**Os01g0281400, Coatomer subunit beta-2 in Oryza sativa**

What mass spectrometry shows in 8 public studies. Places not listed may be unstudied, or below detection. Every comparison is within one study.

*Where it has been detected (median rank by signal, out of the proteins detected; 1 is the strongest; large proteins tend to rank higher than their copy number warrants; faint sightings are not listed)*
- anther [#620 of 1700 (1 study)]
- seedling [#1500 of 4200 (1 study)]
- leaf [#1800 of 6200 (5 studies, 710 to 2000)]
- shoot [#1600 of 4300 (1 study)]
- shoot (Oryza sativa with Rhizoctonia solani) [#1800 of 4300 (1 study)]
- seed [#2800 of 6000 (1 study)]

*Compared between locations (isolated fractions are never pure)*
- Oryza sativa; seed vs leaf: 1.6× lower (n=3)